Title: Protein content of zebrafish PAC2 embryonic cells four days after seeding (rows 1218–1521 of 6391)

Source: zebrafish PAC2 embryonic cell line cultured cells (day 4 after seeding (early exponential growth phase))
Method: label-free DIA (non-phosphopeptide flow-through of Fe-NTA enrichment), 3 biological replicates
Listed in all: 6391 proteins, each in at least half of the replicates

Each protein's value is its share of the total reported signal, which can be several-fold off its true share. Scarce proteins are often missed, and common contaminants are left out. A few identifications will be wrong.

col1a2 (Collagen alpha-2(I) chain isoform X1): 0.015%; adi1 (Acireductone dioxygenase): 0.015%; ndufv2 (NADH dehydrogenase [ubiquinone] flavoprotein 2, mitochondrial): 0.015%; xpo1a (Exportin-1): 0.015%; lsm8 (U6 snRNA-associated Sm-like protein LSm8): 0.015%; braf (non-specific serine/threonine protein kinase): 0.015%; uap1 (UDP-N-acetylhexosamine pyrophosphorylase): 0.015%; aldob (Fructose-bisphosphate aldolase B): 0.015%; pnp5b (Purine nucleoside phosphorylase): 0.014%; abtb3a (Ankyrin repeat- and BTB/POZ domain-containing protein 3-A): 0.014%; btf3 (Transcription factor BTF3): 0.014%; ufd1l (Ubiquitin recognition factor in ER-associated degradation protein 1): 0.014%; pitrm1 (Presequence protease, mitochondrial): 0.014%.
col12a1b (Collagen alpha-1(XII) chain): 0.014%; A0A8M9PJZ0: 0.014%; rpl7l1 (Ribosomal protein L7-like 1): 0.014%; acot13 (Acyl-coenzyme A thioesterase 13): 0.014%; dera (Deoxyribose-phosphate aldolase): 0.014%; upf1 (Regulator of nonsense transcripts 1): 0.014%; slc25a25b (Solute carrier family 25 member 25): 0.014%; prr36b (Uncharacterized protein prr36b): 0.014%; taf4a (Transcription initiation factor TFIID subunit 4 isoform X2): 0.014%; acad8 (Isobutyryl-CoA dehydrogenase, mitochondrial): 0.014%; tia1l (Cytotoxic granule-associated RNA-binding protein 1,-like): 0.014%; fah (Fumarylacetoacetase): 0.014%; A0A8M2B6H8: 0.014%.
igfbp5b (Insulin-like growth factor-binding protein 5): 0.014%; naxe (NAD(P)H-hydrate epimerase): 0.014%; slc1a5 (Amino acid transporter): 0.014%; A0A8M9Q909: 0.014%; gulp1 (PTB domain-containing engulfment adapter protein 1): 0.014%; A0A8M9P6N0: 0.014%, seen in 2 of 3; atp2a3 (Calcium-transporting ATPase): 0.014%; A0A8M6YZX7: 0.014%; ivd (Isovaleryl-CoA dehydrogenase, mitochondrial): 0.014%; plpp3 (Phospholipid phosphatase 3): 0.014%; xrcc6 (DNA helicase): 0.014%; eif4g2b (Eukaryotic translation initiation factor 4 gamma 2): 0.014%; emc6 (ER membrane protein complex subunit 6): 0.014%.
si:ch211-200p22.4 (Phosphatidylinositol-binding clathrin assembly protein): 0.014%; eif4g3b (Eukaryotic translation initiation factor 4 gamma 3 isoform X8): 0.014%; man2b1 (Alpha-mannosidase): 0.014%; mcm3 (DNA replication licensing factor MCM3): 0.014%; ptpn1 (Tyrosine-protein phosphatase non-receptor type): 0.014%; lrrc47 (Leucine-rich repeat-containing protein 47): 0.014%; snrnp40 (U5 small nuclear ribonucleoprotein 40 kDa protein): 0.014%; nampt1 (Nicotinamide phosphoribosyltransferase): 0.014%; llgl2 (LLGL scribble cell polarity complex component 2): 0.014%; csnk1da (Casein kinase I isoform delta-A): 0.014%; rab1aa (RAB1A, member RAS oncogene family a): 0.014%; sarnp (SAP domain-containing ribonucleoprotein): 0.014%; prps1a (Ribose-phosphate pyrophosphokinase 1): 0.014%.
cdv3 (Protein CDV3 homolog): 0.014%; A0A8M1RLW3: 0.014%; cops3 (COP9 signalosome complex subunit 3): 0.014%; ndufs2 (NADH dehydrogenase [ubiquinone] iron-sulfur protein 2, mitochondrial): 0.014%; agfg1a (Arf-GAP domain and FG repeat-containing protein 1a isoform X4): 0.014%; asmt2 (Acetylserotonin O-methyltransferase): 0.014%; unc45a (Protein unc-45 homolog A): 0.014%; ftsj3 (pre-rRNA processing protein FTSJ3): 0.014%; dnaja2b (DnaJ homolog subfamily A member 2): 0.014%; prune (Exopolyphosphatase PRUNE1): 0.014%; A0A8M9Q3B3: 0.014%; pcolce2b (Procollagen C-endopeptidase enhancer 2b): 0.014%; nagk (N-acetyl-D-glucosamine kinase): 0.014%.
eif4h (Eukaryotic translation initiation factor 4H): 0.014%; gne (Bifunctional UDP-N-acetylglucosamine 2-epimerase/N-acetylmannosamine kinase): 0.014%; ctnnb1 (Catenin beta-1): 0.014%; sec24a (Protein transport protein Sec24A isoform X2): 0.014%; pus1 (Pseudouridylate synthase 1 homolog): 0.014%; clic1 (Chloride intracellular channel protein): 0.014%; ap3m2 (AP-3 complex subunit mu-2): 0.014%; siae (Sialate O-acetylesterase precursor): 0.014%; calua (Calumenin-A): 0.014%; gtpbp1 (GTP-binding protein 1): 0.014%; clns1a (Methylosome subunit pICln): 0.014%; acaa2 (3-ketoacyl-CoA thiolase, mitochondrial): 0.014%; ube2d1b (E2 ubiquitin-conjugating enzyme): 0.014%.
utp4 (Cirrhosis, autosomal recessive 1A (Cirhin)): 0.014%; ctnnbl1 (Beta-catenin-like protein 1): 0.014%; eif2ak3 (Eukaryotic translation initiation factor 2-alpha kinase 3): 0.014%; galm (Galactose mutarotase): 0.014%; si:dkey-26g8.4 (Cathepsin L1-like isoform X1): 0.014%; acp6 (Acid phosphatase 6, lysophosphatidic): 0.014%; rel (Proto-oncogene c-Rel): 0.014%; eif4g2a (Eukaryotic translation initiation factor 4 gamma 2): 0.014%; prkar1aa (cAMP-dependent protein kinase type I-alpha regulatory subunit): 0.014%; rab27a (small monomeric GTPase): 0.014%; rps17 (Small ribosomal subunit protein eS17): 0.014%; lyar (Cell growth-regulating nucleolar protein): 0.014%; surf4 (Surfeit locus protein 4): 0.014%.
cdk11b (cyclin-dependent kinase): 0.014%; pitpnaa (Phosphatidylinositol transfer protein alpha isoform): 0.014%; nudt9 (ADP-ribose pyrophosphatase, mitochondrial): 0.014%; mdh1ab (Malate dehydrogenase): 0.013%; matr3l1.2 (Matrin 3-like 1.1): 0.013%; ephb3b (Ephrin type-B receptor 3): 0.013%; nup98 (Nuclear pore complex protein Nup98-Nup96): 0.013%; gcdhb (Glutaryl-CoA dehydrogenase, mitochondrial): 0.013%; actr10 (Actin-related protein 10): 0.013%; gfus.1 (GDP-L-fucose synthase): 0.013%; snrpg (Small nuclear ribonucleoprotein G): 0.013%; si:dkey-238c7.16 (Novel protein): 0.013%; smarcb1a (SWI/SNF-related matrix-associated actin-dependent regulator of chromatin subfamily B member 1-A): 0.013%.
ubash3ba (Ubiquitin-associated and SH3 domain-containing protein B): 0.013%; snx12 (Sorting nexin 12): 0.013%; ptmab (Prothymosin alpha-B): 0.013%; puf60b (Poly(U)-binding-splicing factor PUF60-B): 0.013%; oat (Ornithine aminotransferase): 0.013%; A0A8M2B3F0: 0.013%; pora (NADPH--cytochrome P450 reductase): 0.013%; gmppab (Mannose-1-phosphate guanylyltransferase regulatory subunit alpha-B): 0.013%; gnmt (Glycine N-methyltransferase): 0.013%; osbpl2b (Oxysterol-binding protein): 0.013%; aip (peptidylprolyl isomerase): 0.013%; pgls (6-phosphogluconolactonase): 0.013%; mul3 (RING-type E3 ubiquitin transferase): 0.013%.
sf3a3 (Splicesome-associated factor 61): 0.013%; suclg1 (Succinate--CoA ligase [ADP/GDP-forming] subunit alpha, mitochondrial): 0.013%; erap1a (Aminopeptidase): 0.013%; papss2b (3'-phosphoadenosine 5'-phosphosulfate synthase 2): 0.013%; plaa (Phospholipase A-2-activating protein): 0.013%; mccc2 (Methylcrotonoyl-CoA carboxylase beta chain, mitochondrial): 0.013%; supt6h (Transcription elongation factor SPT6): 0.013%; atp5f1d (ATP synthase F(1) complex subunit delta, mitochondrial): 0.013%; agps (Alkylglycerone-phosphate synthase): 0.013%; stat3 (Signal transducer and activator of transcription): 0.013%; rad23ab (UV excision repair protein RAD23): 0.013%; ap1g1 (AP-1 complex subunit gamma): 0.013%; tm7sf2 (Delta(14)-sterol reductase TM7SF2): 0.013%.
nol6 (Nucleolar protein 6): 0.013%; ufl1 (E3 UFM1-protein ligase 1): 0.013%; dnaja2a (DnaJ homolog subfamily A member 2): 0.013%; gpd1c (Glycerol-3-phosphate dehydrogenase [NAD(+)]): 0.013%; ireb2 (Iron-responsive element-binding protein 2): 0.013%; idh3b (Isocitrate dehydrogenase [NAD] subunit, mitochondrial): 0.013%; mat2b (Methionine adenosyltransferase 2 subunit beta): 0.013%; smpd4 (Sphingomyelin phosphodiesterase 4): 0.013%; mthfd1l (Monofunctional C1-tetrahydrofolate synthase, mitochondrial): 0.013%; ostf1 (Osteoclast-stimulating factor 1): 0.013%; nutf2 (Nuclear transport factor 2): 0.013%; snap23.1 (Synaptosomal-associated protein): 0.013%; ube2g1b (Ubiquitin-conjugating enzyme E2 G1): 0.013%.
dhfr (dihydrofolate reductase): 0.013%; naa10 (N-terminal amino-acid N(alpha)-acetyltransferase NatA): 0.013%; zgc:154046 (Carnitine O-acetyltransferase): 0.013%; strn3 (Striatin-3): 0.013%; stau2 (Double-stranded RNA-binding protein Staufen homolog 2): 0.013%; bccip (Protein BCCIP homolog): 0.013%; dnajc10 (DnaJ homolog subfamily C member 10): 0.013%; rbm39a (RNA-binding motif protein 39a): 0.013%; vapb (VAMP (vesicle-associated membrane protein)-associated protein B and C): 0.013%; dnajc8 (DnaJ homolog subfamily C member 8): 0.013%; tomm34 (Mitochondrial import receptor subunit TOM34): 0.013%; acot9.1 (Acyl-CoA thioesterase 9, tandem duplicate 1): 0.013%; aaas (Achalasia, adrenocortical insufficiency, alacrimia): 0.013%.
hspa13 (Heat shock 70 kDa protein 13): 0.013%; rab3gap2 (Rab3 GTPase-activating protein non-catalytic subunit isoform X1): 0.013%; gdap2 (Ganglioside-induced differentiation-associated protein 2): 0.013%; atp6ap2 (Renin receptor): 0.013%; tmem214 (Transmembrane protein 214): 0.013%; A0A8N7T7D6: 0.013%; bzw1a (eIF5-mimic protein 2-A): 0.013%; ppp5c (Serine/threonine-protein phosphatase): 0.013%; si:dkey-16m19.1 (Uncharacterized protein cusr): 0.013%; ENSBTAP00000018701: 0.013%; mrps30 (39S ribosomal protein S30, mitochondrial): 0.013%; surf2 (Surfeit locus protein 2): 0.013%; usp47 (Ubiquitin carboxyl-terminal hydrolase 47): 0.013%.
uba7 (E1 ubiquitin-activating enzyme): 0.013%; safb (Scaffold attachment factor B): 0.013%; msh6 (DNA mismatch repair protein): 0.013%; mxa (Interferon-induced GTP-binding protein MxA): 0.013%; akap10 (A-kinase anchor protein 10, mitochondrial isoform X2): 0.013%; tarbp1 (tRNA (guanosine(18)-2'-O)-methyltransferase TARBP1): 0.013%; ewsr1b (EWS RNA-binding protein 1b isoform X3): 0.013%; apex1 (DNA repair nuclease APEX1): 0.013%; cisd2 (CDGSH iron-sulfur domain-containing protein 2): 0.013%; eif3ha (Eukaryotic translation initiation factor 3 subunit H-A): 0.013%; dldh (Dihydrolipoyl dehydrogenase): 0.013%; chdh (Choline dehydrogenase): 0.013%; drg2 (Developmentally-regulated GTP-binding protein 2): 0.013%.
nup133 (Nuclear pore complex protein Nup133): 0.013%; casp7 (Caspase-7 isoform X4): 0.013%; anxa3b (Annexin): 0.013%; yod1 (Ubiquitin thioesterase OTU1): 0.013%; rbfox2 (RNA binding protein fox-1 homolog): 0.012%; hrasa (small monomeric GTPase): 0.012%; tomm40 (Mitochondrial import receptor subunit TOM40 homolog isoform X1): 0.012%; si:ch73-368j24.11 (Histone H1): 0.012%; lsg1 (Large subunit GTPase 1 homolog): 0.012%; alyref (THO complex subunit 4): 0.012%; hsc70 (Heat shock cognate 71 kDa protein): 0.012%; msh2 (DNA mismatch repair protein): 0.012%; txnb (Thioredoxin): 0.012%.
pwp2h (PWP2 periodic tryptophan protein homolog (Yeast)): 0.012%; ppifb (Peptidyl-prolyl cis-trans isomerase): 0.012%; actl6a (Actin-like protein 6A): 0.012%; pole (DNA polymerase epsilon catalytic subunit): 0.012%; arl3 (ADP-ribosylation factor-like protein 3): 0.012%; cratb (Carnitine O-acetyltransferase b): 0.012%; rabif (Guanine nucleotide exchange factor MSS4): 0.012%; ntpcr (Cancer-related nucleoside-triphosphatase): 0.012%; slc25a1b (Tricarboxylate transport protein B, mitochondrial): 0.012%; pithd1 (PITH domain-containing protein 1): 0.012%; tpra (Nucleoprotein TPR): 0.012%; copz1 (Coatomer subunit zeta): 0.012%; polr2g (DNA-directed RNA polymerase II subunit RPB7): 0.012%.
puraa (Pur-alpha): 0.012%; gmpr2 (GMP reductase): 0.012%; mtch2 (Mitochondrial carrier homolog 2 isoform X1): 0.012%; sult2st3 (Sulfotransferase): 0.012%; vps35 (Vacuolar protein sorting-associated protein 35): 0.012%; ube2c (Ubiquitin-conjugating enzyme E2 C): 0.012%; tha1 (Threonine aldolase 1): 0.012%; ENSBTAP00000038799: 0.012%; ppm1ba (Protein phosphatase 1B): 0.012%; me3 (Malic enzyme): 0.012%; pld7 (5'-3' exonuclease PLD3 isoform X1): 0.012%; pygma (Alpha-1,4 glucan phosphorylase): 0.012%; cdh1 (Cadherin-1): 0.012%.
dnm2b (dynamin GTPase): 0.012%; A0A8M6Z1M3: 0.012%; usp5 (Ubiquitin carboxyl-terminal hydrolase): 0.012%; smarca4a (Brahma protein-like protein 1): 0.012%; pudp (Pseudouridine-5'-phosphatase): 0.012%; serpinh1b (Serpin H1): 0.012%; smc3 (Structural maintenance of chromosomes protein): 0.012%; osbpl10b (Oxysterol-binding protein): 0.012%; pxna (Paxillin): 0.012%; ptpn11a (Tyrosine-protein phosphatase non-receptor type): 0.012%; sf3b2 (Splicing factor 3B subunit 2): 0.012%; ptbp1a (Polypyrimidine tract-binding protein 1): 0.012%; tmpoa (Thymopoietin a): 0.012%.
ywhaqb (14-3-3 protein theta): 0.012%; pabpn1 (Pabpn1 protein): 0.012%; tnfaip2a (Tumor necrosis factor alpha-induced protein 2a isoform X1): 0.012%; efnb1 (Ephrin-B1): 0.012%; ywhah (14-3-3 protein eta): 0.012%; pank1b (pantothenate kinase): 0.012%; vps45 (Vacuolar protein sorting-associated protein 45): 0.012%; hnrnpc (Heterogeneous nuclear ribonucleoproteins C1/C2 isoform X8): 0.012%; aqr (RNA helicase aquarius): 0.012%; thoc2 (THO complex subunit 2): 0.012%; vrk1 (Serine/threonine-protein kinase VRK1): 0.012%; fcho2 (F-BAR domain only protein 2): 0.012%; cgnl1 (Cingulin-like 1): 0.012%.
hnrnpdl (Heterogeneous nuclear ribonucleoprotein D-like): 0.012%; A0A8M1RIM1: 0.012%; gspt1l (G1 to S phase transition 1): 0.012%; aass (Alpha-aminoadipic semialdehyde synthase, mitochondrial): 0.012%; pdcd11 (Protein RRP5 homolog): 0.012%; dbt (Dihydrolipoamide acetyltransferase component of pyruvate dehydrogenase complex): 0.012%; ubap2l (Ubiquitin-associated protein 2-like isoform X1): 0.012%; cd2ap (CD2-associated protein): 0.012%; pofut2 (GDP-fucose protein O-fucosyltransferase 2): 0.012%; cyth1a (Cytohesin-1a isoform X1): 0.012%; tarbp2 (RISC-loading complex subunit tarbp2): 0.012%; xpo7 (Exportin-7): 0.012%; slc7a5 (Large neutral amino acids transporter small subunit 1): 0.012%.
LOC561325 (Thiosulfate sulfurtransferase/rhodanese-like domain-containing protein 1): 0.012%; abcb7 (Iron-sulfur clusters transporter ABCB7, mitochondrial): 0.012%; ecpas (Ecm29 proteasome adaptor and scaffold): 0.012%; mrps34 (28S ribosomal protein S34, mitochondrial): 0.012%; rps6kb1b (Ribosomal protein S6 kinase): 0.012%; mapre1b (Microtubule-associated protein RP/EB family member 1): 0.012%; strip1 (Striatin-interacting protein 1 homolog): 0.012%; rtknb (Rhotekin 2b): 0.012%; uggt2 (UDP-glucose ceramide glucosyltransferase-like 1): 0.012%; fap (Fibroblast activation protein, alpha): 0.012%; pgrmc2 (Membrane-associated progesterone receptor component 2): 0.012%; prpf40a (Pre-mRNA-processing factor 40 homolog A): 0.012%; actmap (Actin maturation protease): 0.012%.
acp1 (Low molecular weight phosphotyrosine protein phosphatase): 0.012%; prkcaa (Protein kinase C): 0.012%; pak2b (non-specific serine/threonine protein kinase): 0.012%; cops2 (COP9 signalosome complex subunit 2): 0.012%; ppp2r2ab (Serine/threonine-protein phosphatase 2A 55 kDa regulatory subunit B): 0.012%; gpx7 (Glutathione peroxidase): 0.012%; rtca (RNA 3'-terminal phosphate cyclase): 0.012%; pum3 (Pumilio homolog 3): 0.012%; ube2g1a (Ubiquitin-conjugating enzyme E2 G1): 0.012%; ap2s1 (AP complex subunit sigma): 0.012%; opcml (Opioid-binding protein/cell adhesion molecule isoform X1): 0.012%; si:ch211-132g1.3 (Uncharacterized protein si:ch211-132g1.3 isoform X3): 0.012%; srprb (Signal recognition particle receptor subunit beta): 0.012%.
A0A8M3B4F1: 0.012%; si:rp71-36a1.3 (Uncharacterized protein si:rp71-36a1.3): 0.012%; psmd4b (26S proteasome non-ATPase regulatory subunit 4): 0.012%; dhrs4 (Dehydrogenase/reductase (SDR family) member 4): 0.012%; gig2e (Gig2-like protein DreE): 0.012%; gart (Trifunctional purine biosynthetic protein adenosine-3): 0.012%; dpcd (Protein DPCD): 0.012%; lig3 (DNA ligase): 0.012%; eif3i (Eukaryotic translation initiation factor 3 subunit I): 0.012%; cpsf6 (Cleavage and polyadenylation specificity factor subunit 6): 0.012%; ebna1bp2 (EBNA1 binding protein 2-like): 0.012%; prkra (Interferon-inducible double-stranded RNA-dependent protein kinase activator A homolog): 0.012%; garnl3 (GTPase-activating Rap/Ran-GAP domain-like protein 3): 0.012%.
ddx41 (Probable ATP-dependent RNA helicase DDX41): 0.012%; ddx17 (RNA helicase): 0.012%; dhdh.1 (Trans-1,2-dihydrobenzene-1,2-diol dehydrogenase): 0.012%; cd81a (Tetraspanin): 0.012%; fads2 (Acyl-CoA 6-desaturase): 0.012%.